== Plcb1 (1-phosphatidylinositol 4,5-bisphosphate phosphodiesterase beta-1), Rattus norvegicus ==

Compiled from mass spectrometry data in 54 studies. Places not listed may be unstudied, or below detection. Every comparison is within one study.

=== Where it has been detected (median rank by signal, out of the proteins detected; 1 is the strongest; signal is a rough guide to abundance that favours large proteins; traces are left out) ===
- visual cortex [rank 99 of 1900 (1 study)]
- lateral septum [rank 160 of 3800 (1 study)]
- frontal cortex [rank 260 of 5800 (2 studies, 150 to 370)]
- medial prefrontal cortex [rank 240 of 4500 (1 study)]
- medial amygdala [rank 260 of 4500 (1 study)]
- neocortex [rank 260 of 3300 (1 study)]
- hippocampus [rank 330 of 4400 (9 studies, middle half 250 to 420)]
- nucleus accumbens [rank 540 of 5900 (2 studies, 260 to 820)]
- cerebral cortex [rank 670 of 3900 (1 study)]
- brain [rank 680 of 3000 (8 studies, middle half 240 to 990)]
- cortical neurons [rank 730 of 3300 (2 studies, 370 to 1100)]
- neurointermediate lobe of pituitary [rank 1200 of 7400 (2 studies, 640 to 1700)]
- spinal cord [rank 1200 of 5500 (4 studies, 900 to 1700)]
- cerebellum molecular layer [rank 1400 of 5100 (1 study)]
- glomerulus [rank 1600 of 6200 (1 study)]
- cerebellar white matter [rank 1700 of 4900 (1 study)]
- spinal dorsal horn [rank 1200 of 1700 (1 study)]
- INS-1 832/13 cells [rank 1600 of 3200 (1 study)]
- lung [rank 2600 of 7600 (2 studies, 1700 to 3400)]
- kidney tubules [rank 2500 of 5900 (1 study)]
- trigeminal ganglion [rank 2300 of 4800 (1 study)]
- kidney [rank 2100 of 4000 (6 studies, 1300 to 3200)]
- INS-1 cells [rank 2600 of 5000 (1 study)]
- INS-1E cells [rank 3800 of 10000 (1 study)]
- liver [rank 3000 of 5900 (2 studies, 2600 to 3400)]
- submandibular gland [rank 2700 of 4700 (1 study)]
- heart [rank 4200 of 6700 (1 study)]

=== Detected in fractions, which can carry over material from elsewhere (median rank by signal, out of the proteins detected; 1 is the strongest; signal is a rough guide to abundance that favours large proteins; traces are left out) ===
- prefrontal cortex, cytosol [rank 55 of 1200 (1 study)]
- prefrontal cortex, non-synaptic mitochondria [rank 60 of 960 (1 study)]
- hippocampus, synaptoneurosomes [rank 130 of 3800 (1 study)]
- frontal cortex, synaptosomes [rank 180 of 6700 (1 study)]
- cultured neurons, membranes [rank 180 of 2300 (1 study)]
- striatum, membranes [rank 300 of 2400 (1 study)]
- hippocampus, synaptosomes [rank 440 of 2100 (1 study)]

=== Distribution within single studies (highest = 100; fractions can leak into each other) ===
- brain 100, kidney 10, spleen 7, lung 7, down to testis 4
- fractions of INS-1E cells: cytoplasm 100, whole 44, membranes 24, nucleus 7

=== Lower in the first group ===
- amphetamine (4 mg/kg daily, 10 days) vs saline control, in liver microsomal fraction of adult male Wistar rats: 2.5x (n=3)
- iE-DAP (24 h) vs untreated, in rat alveolar macrophage NR8383 cells: 1.6x (n=4)

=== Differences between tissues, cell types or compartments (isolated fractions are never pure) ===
- synaptic vesicle fraction vs synaptosome fraction, in Rattus norvegicus brain: 8.6x lower (n=3)
- brain vs liver, in Rattus norvegicus: quantified only in brain (n=3)
- cytoplasm vs total lysate, in Rattus norvegicus INS-1E cells: 1.7x higher (n=3)
- membrane fraction vs total lysate, in Rattus norvegicus INS-1E cells: 2.3x lower (n=3)
- nucleus vs total lysate, in Rattus norvegicus INS-1E cells: 6.9x lower (n=3)
- kidney vs liver, in Rattus norvegicus: quantified only in kidney (n=3)
- tubules vs glomeruli, after ex vivo perifusion, in Rattus norvegicus: 2.3x lower (n=3)
- liver vs brain, in Rattus norvegicus: 19x lower (n=8, technical repeats)